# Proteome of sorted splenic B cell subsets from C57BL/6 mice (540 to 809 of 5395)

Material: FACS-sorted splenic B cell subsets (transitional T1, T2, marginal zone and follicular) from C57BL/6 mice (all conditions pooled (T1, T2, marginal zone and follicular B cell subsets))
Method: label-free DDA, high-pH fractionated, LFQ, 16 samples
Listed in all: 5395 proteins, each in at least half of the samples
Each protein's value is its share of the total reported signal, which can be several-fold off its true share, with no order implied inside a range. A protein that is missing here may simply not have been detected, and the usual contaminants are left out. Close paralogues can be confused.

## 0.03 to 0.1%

| Symbol | Protein |
| --- | --- |
| Actl6a | Actin-like protein 6A |
| Celf2 | CUGBP Elav-like family member 2 |
| Cyb5r3 | NADH-cytochrome b5 reductase 3 |
| Eif2s1 | Eukaryotic translation initiation factor 2 subunit 1 |
| Farsb | Phenylalanine--tRNA ligase beta subunit |
| Fth1 | Ferritin heavy chain |
| Fus | RNA-binding protein FUS |
| Glod4 | Glyoxalase domain-containing protein 4 |
| H2-Eb1 | H-2 class II histocompatibility antigen, E-B beta chain |
| Hnrnph1 | Heterogeneous nuclear ribonucleoprotein H |
| Idh2 | Isocitrate dehydrogenase [NADP], mitochondrial |
| Mapre1 | Microtubule-associated protein RP/EB family member 1 |
| Pafah1b3 | Platelet-activating factor acetylhydrolase IB subunit alpha1 |
| Pdia6 | Protein disulfide-isomerase A6 |
| Prkcb | Protein kinase C beta type |
| Psmc1 | 26S proteasome regulatory subunit 4 |
| Rab10 | Ras-related protein Rab-10 |
| Rab14 | Ras-related protein Rab-14 |
| Rad21 | Double-strand-break repair protein rad21 homolog |
| Rbm25 | RNA-binding protein 25 |
| Smu1 | WD40 repeat-containing protein SMU1 |
| Sp100 | Nuclear autoantigen Sp-100 |
| Srsf7 | Serine/arginine-rich splicing factor 7 |
| Taf15 | TAF15 RNA polymerase II, TATA box binding protein (TBP)-associated factor |
| Ube2v2 | Ubiquitin-conjugating enzyme E2 variant 2 |

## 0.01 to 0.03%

| Gene | Name |
| --- | --- |
| Abce1 | ATP-binding cassette sub-family E member 1 |
| Acap1 | Arf-GAP with coiled-coil, ANK repeat and PH domain-containing protein 1 |
| Acot2 | Acyl-coenzyme A thioesterase 2, mitochondrial |
| Acss1 | Acetyl-coenzyme A synthetase 2-like, mitochondrial |
| Add1 | Alpha-adducin |
| Add3 | Gamma-adducin |
| Adsl | Adenylosuccinate lyase |
| Ago2 | Protein argonaute-2 |
| Aifm1 | Apoptosis-inducing factor 1, mitochondrial |
| Ak2 | Adenylate kinase 2, mitochondrial |
| Ankrd44 | Serine/threonine-protein phosphatase 6 regulatory ankyrin repeat subunit B |
| Anp32e | Acidic leucine-rich nuclear phosphoprotein 32 family member E |
| Anxa11 | Annexin A11 |
| Anxa5 | Annexin A5 |
| Anxa7 | Annexin A7 |
| Ap1m1 | AP-1 complex subunit mu-1 |
| Ap2a1 | AP-2 complex subunit alpha-1 |
| Arcn1 | Coatomer subunit delta |
| Arhgap4 | Rho GTPase activating protein 4 |
| Arid1a | AT-rich interactive domain-containing protein 1A |
| Arpc5 | Actin-related protein 2/3 complex subunit 5 |
| Arpc5l | Actin-related protein 2/3 complex subunit 5-like protein |
| Atp5me | ATP synthase F(0) complex subunit e, mitochondrial |
| Atp6v1a | V-type proton ATPase catalytic subunit A |
| Blmh | Bleomycin hydrolase |
| Bri3bp | BRI3-binding protein |
| Btk | Tyrosine-protein kinase BTK |
| Bub3 | Mitotic checkpoint protein BUB3 |
| Bzw1 | eIF5-mimic protein 2 |
| C1qbp | Complement component 1 Q subcomponent-binding protein, mitochondrial |
| Calm3/Calm2/Calm1 | Calmodulin-3 |
| Capza1 | F-actin-capping protein subunit alpha-1 |
| Ccar1 | Cell division cycle and apoptosis regulator protein 1 |
| Cd79a | B-cell antigen receptor complex-associated protein alpha chain |
| Cdc37 | Hsp90 co-chaperone Cdc37 |
| Clta | Clathrin light chain A |
| Cnn3 | Calponin-3 |
| Cnot1 | CCR4-NOT transcription complex subunit 1 |
| Copb2 | Coatomer subunit beta' |
| Cpne1 | Copine-1 |
| Cpsf6 | Cleavage and polyadenylation specificity factor subunit 6 |
| Ctbp1 | C-terminal-binding protein 1 |
| Cyc1 | Cytochrome c1, heme protein, mitochondrial |
| Ddx39a | ATP-dependent RNA helicase DDX39A |
| Ddx6 | Probable ATP-dependent RNA helicase DDX6 |
| Dis3 | Exosome complex exonuclease RRP44 |
| Dlat | Dihydrolipoyllysine-residue acetyltransferase component of pyruvate dehydrogenase complex, mitochondrial |
| Dlst | Dihydrolipoyllysine-residue succinyltransferase component of 2-oxoglutarate dehydrogenase complex, mitochondrial |
| Dnajc13 | DnaJ heat shock protein family (Hsp40) member C13 |
| Dnajc8 | DnaJ homolog subfamily C member 8 |
| Dnmt1 | DNA (cytosine-5)-methyltransferase 1 |
| Eci1 | Enoyl-CoA delta isomerase 1, mitochondrial |
| Eef1b | Elongation factor 1-beta |
| Eif2s2 | Eukaryotic translation initiation factor 2 subunit 2 |
| Eif3c | Eukaryotic translation initiation factor 3 subunit C |
| Eif3l | Eukaryotic translation initiation factor 3 subunit L |
| Eif4a2 | Eukaryotic initiation factor 4A-II |
| Eif4g1 | Eukaryotic translation initiation factor 4 gamma 1 |
| Erp29 | Endoplasmic reticulum resident protein 29 |
| Erp44 | Endoplasmic reticulum resident protein 44 |
| Evl | Ena/VASP-like protein |
| Fam107b | Protein FAM107B |
| Fasn | Fatty acid synthase |
| Fen1 | Flap endonuclease 1 |
| Fkbp3 | Peptidyl-prolyl cis-trans isomerase FKBP3 |
| Ftl1 | Ferritin light chain 1 |
| G6pdx | Glucose-6-phosphate 1-dehydrogenase X |
| Gar1 | H/ACA ribonucleoprotein complex subunit 1 |
| Gart | Trifunctional purine biosynthetic protein adenosine-3 |
| Gatd3 | Glutamine amidotransferase-like class 1 domain-containing protein 3, mitochondrial |
| Gcn1 | Stalled ribosome sensor GCN1 |
| Gimap7 | GTPase, IMAP family member 7 |
| Got1 | Aspartate aminotransferase, cytoplasmic |
| Gpd2 | Glycerol-3-phosphate dehydrogenase, mitochondrial |
| Grk2 | Beta-adrenergic receptor kinase 1 |
| Gstp1/Gstp2 | Glutathione S-transferase P 1 |
| Gtpbp4 | GTP-binding protein 4 |
| H2ax | Histone H2AX |
| H2bc26/H2bu2 | Histone H2B type 3-B |
| Hars1 | Histidine--tRNA ligase, cytoplasmic |
| Hint1 | Adenosine 5'-monophosphoramidase HINT1 |
| Hip1r | Huntingtin-interacting protein 1-related protein |
| Hk1 | Hexokinase-1 |
| Hmgn2 | Non-histone chromosomal protein HMG-17 |
| Hmgn5 | High mobility group nucleosome-binding domain-containing protein 5 |
| Hmox2 | Heme oxygenase 2 |
| Hprt1 | Hypoxanthine-guanine phosphoribosyltransferase |
| Hsph1 | Heat shock protein 105 kDa |
| Iars1 | Isoleucine--tRNA ligase, cytoplasmic |
| Idh3b | Isocitrate dehydrogenase |
| Ipo5 | Importin-5 |
| Ivd | Isovaleryl-CoA dehydrogenase, mitochondrial |
| Kars1 | Lysine--tRNA ligase |
| Kctd12 | BTB/POZ domain-containing protein KCTD12 |
| Khdrbs1 | KH domain-containing, RNA-binding, signal transduction-associated protein 1 |
| Lasp1 | LIM and SH3 domain protein 1 |
| Letm1 | Mitochondrial proton/calcium exchanger protein |
| Lnpep | Leucyl-cystinyl aminopeptidase |
| Lonp1 | Lon protease homolog, mitochondrial |
| Lrrc59 | Leucine-rich repeat-containing protein 59 |
| Lyn | Tyrosine-protein kinase Lyn |
| M6pr | Cation-dependent mannose-6-phosphate receptor |
| Macf1 | Microtubule-actin cross-linking factor 1, isoforms 1/2/3/4 |
| Map4 | Microtubule-associated protein 4 |
| Mapk1 | Mitogen-activated protein kinase 1 |
| Mat2a | S-adenosylmethionine synthase isoform type-2 |
| Mcm2 | DNA replication licensing factor MCM2 |
| Mcm4 | DNA replication licensing factor MCM4 |
| Mcm5 | DNA replication licensing factor MCM5 |
| Mcm6 | DNA replication licensing factor MCM6 |
| Mcm7 | DNA replication licensing factor MCM7 |
| Mical1 | [F-actin]-monooxygenase MICAL1 |
| Mtap | S-methyl-5'-thioadenosine phosphorylase |
| Mtch2 | Mitochondrial carrier homolog 2 |
| Mtrex | Exosome RNA helicase MTR4 |
| Myo18a | Unconventional myosin-XVIIIa |
| Myo1e | Unconventional myosin-Ie |
| Nasp | Nuclear autoantigenic sperm protein |
| Ncbp1 | Nuclear cap-binding protein subunit 1 |
| Ncf1 | Neutrophil cytosol factor 1 |
| Ndufa4 | Cytochrome c oxidase subunit NDUFA4 |
| Npepps | Puromycin-sensitive aminopeptidase |
| Nucks1 | Nuclear ubiquitous casein and cyclin-dependent kinase substrate 1 |
| Nup155 | Nuclear pore complex protein Nup155 |
| Nup205 | Nucleoporin 205 |
| Nup93 | Nuclear pore complex protein Nup93 |
| Nup98 | Nuclear pore complex protein Nup98-Nup96 |
| Ola1 | Obg-like ATPase 1 |
| Ostf1 | Osteoclast-stimulating factor 1 |
| Otub1 | Ubiquitin thioesterase OTUB1 |
| P01881 | Ig delta chain C region secreted form |
| Pabpn1 | Polyadenylate-binding protein 2 |
| Pafah1b1 | Platelet-activating factor acetylhydrolase IB subunit beta |
| Paics | Bifunctional phosphoribosylaminoimidazole carboxylase/phosphoribosylaminoimidazole succinocarboxamide synthetase |
| Pax5 | Paired box protein Pax-5 |
| Pck2 | Phosphoenolpyruvate carboxykinase [GTP], mitochondrial |
| Pcna | Proliferating cell nuclear antigen |
| Pdcd4 | Programmed cell death protein 4 |
| Pdha1 | Pyruvate dehydrogenase E1 component subunit alpha, somatic form, mitochondrial |
| Pdhb | Pyruvate dehydrogenase E1 component subunit beta, mitochondrial |
| Pgm2 | Phosphopentomutase |
| Pik3ap1 | Phosphoinositide 3-kinase adapter protein 1 |
| Plaa | Phospholipase A-2-activating protein |
| Plec | Plectin |
| Plrg1 | Pleiotropic regulator 1 |
| Pnkp | Bifunctional polynucleotide phosphatase/kinase |
| Pold1 | DNA polymerase delta catalytic subunit |
| Ppa1 | Inorganic pyrophosphatase |
| Ppid | Peptidyl-prolyl cis-trans isomerase D |
| Ppp2cb | Serine/threonine-protein phosphatase 2A catalytic subunit beta isoform |
| Prkar1a | cAMP-dependent protein kinase type I-alpha regulatory subunit |
| Prpf6 | Pre-mRNA-processing factor 6 |
| Prpsap2 | Phosphoribosyl pyrophosphate synthase-associated protein 2 |
| Psma5 | Proteasome subunit alpha type-5 |
| Psmb1 | Proteasome subunit beta type-1 |
| Psmb2 | Proteasome subunit beta type-2 |
| Psmb3 | Proteasome subunit beta type-3 |
| Psmb8 | Proteasome subunit beta type-8 |
| Psmc3 | 26S proteasome regulatory subunit 6A |
| Psmc4 | 26S proteasome regulatory subunit 6B |
| Psmd12 | 26S proteasome non-ATPase regulatory subunit 12 |
| Psmd13 | 26S proteasome non-ATPase regulatory subunit 13 |
| Psmd6 | 26S proteasome non-ATPase regulatory subunit 6 |
| Pspc1 | Paraspeckle component 1 |
| Ptbp3 | Polypyrimidine tract-binding protein 3 |
| Ptpa | Serine/threonine-protein phosphatase 2A activator |
| Ptpn1 | Tyrosine-protein phosphatase non-receptor type 1 |
| Pycard | Apoptosis-associated speck-like protein containing a CARD |
| Pygb | Glycogen phosphorylase, brain form |
| Qars1 | Glutamine--tRNA ligase |
| Rab1a | Ras-related protein Rab-1A |
| Rab21 | Ras-related protein Rab-21 |
| Rab2a | Ras-related protein Rab-2A |
| Rab6a | Ras-related protein Rab-6A |
| Rad23b | UV excision repair protein RAD23 homolog B |
| Rbbp7 | Histone-binding protein RBBP7 |
| Rbm3 | RNA-binding protein 3 |
| Rbm39 | RNA-binding protein 39 |
| Rcc1 | Regulator of chromosome condensation |
| Rel | Proto-oncogene c-Rel |
| Rigi | Antiviral innate immune response receptor RIG-I |
| Rnf213 | E3 ubiquitin-protein ligase RNF213 |
| Rpa1 | Replication protein A 70 kDa DNA-binding subunit |
| Rpl18 | Large ribosomal subunit protein eL18 |
| Rpl24 | Large ribosomal subunit protein eL24 |
| Rpl27a | Large ribosomal subunit protein uL15 |
| Rpl28 | Large ribosomal subunit protein eL28 |
| Rpl31 | Large ribosomal subunit protein eL31 |
| Rpl37a | Large ribosomal subunit protein eL43 |
| Rpl38 | Large ribosomal subunit protein eL38 |
| Rprd1b | Regulation of nuclear pre-mRNA domain-containing protein 1B |
| Rps17 | Small ribosomal subunit protein eS17 |
| Rps21 | Small ribosomal subunit protein eS21 |
| Rps27 | Small ribosomal subunit protein eS27 |
| Rps28 | Small ribosomal subunit protein eS28 |
| Rps8 | Small ribosomal subunit protein eS8 |
| Rrbp1 | Ribosome-binding protein 1 |
| Safb2 | Scaffold attachment factor B2 |
| Sap18 | Histone deacetylase complex subunit SAP18 |
| Sars1 | Serine--tRNA ligase, cytoplasmic |
| Sart1 | U4/U6.U5 tri-snRNP-associated protein 1 |
| Sec31a | Protein transport protein Sec31A |
| Sec61a1 | Protein transport protein Sec61 subunit alpha isoform 1 |
| Septin6 | Septin-6 |
| Septin7 | Septin-7 |
| Sf1 | Splicing factor 1 |
| Sh3bgrl3 | SH3 domain-binding glutamic acid-rich-like protein 3 |
| Sh3kbp1 | SH3 domain-containing kinase-binding protein 1 |
| Sin3a | Paired amphipathic helix protein Sin3a |
| Sipa1 | Signal-induced proliferation-associated protein 1 |
| Slc25a4 | ADP/ATP translocase 1 |
| Snw1 | SNW domain-containing protein 1 |
| Son | Protein SON |
| Spcs2 | Signal peptidase complex subunit 2 |
| Sri | Sorcin |
| Srsf4 | Serine/arginine-rich splicing factor 4 |
| Stag2 | Cohesin subunit SA-2 |
| Stk24 | Serine/threonine-protein kinase 24 |
| Sucla2 | Succinate--CoA ligase [ADP-forming] subunit beta, mitochondrial |
| Suclg1 | Succinate--CoA ligase [ADP/GDP-forming] subunit alpha, mitochondrial |
| Suclg2 | Succinate--CoA ligase [GDP-forming] subunit beta, mitochondrial |
| Supt6h | Transcription elongation factor SPT6 |
| Sympk | Symplekin |
| Tap1 | Antigen peptide transporter 1 |
| Tap2 | Antigen peptide transporter 2 |
| Thop1 | Thimet oligopeptidase |
| Tmod3 | Tropomodulin-3 |
| Tnpo1 | Transportin-1 |
| Tomm34 | Mitochondrial import receptor subunit TOM34 |
| Tpp2 | Tripeptidyl-peptidase 2 |
| Tra2b | Transformer-2 protein homolog beta |
| Trnt1 | CCA tRNA nucleotidyltransferase 1, mitochondrial |
| Tuba4a | Tubulin alpha-4A chain |
| Uba6 | Ubiquitin-like modifier-activating enzyme 6 |
| Ube2l3 | Ubiquitin-conjugating enzyme E2 L3 |
| Ublcp1 | Ubiquitin-like domain-containing CTD phosphatase 1 |
| Upf1 | Regulator of nonsense transcripts 1 |
| Uso1 | General vesicular transport factor p115 |
| Usp39 | Ubiquitin carboxyl-terminal hydrolase 39 |
| Vdac3 | Non-selective voltage-gated ion channel VDAC3 |
| Vps35 | Vacuolar protein sorting-associated protein 35 |
| Vrk1 | Serine/threonine-protein kinase VRK1 |
| Ybx1 | Y-box-binding protein 1 |
| Ywhah | 14-3-3 protein eta |
| Ywhaq | 14-3-3 protein theta |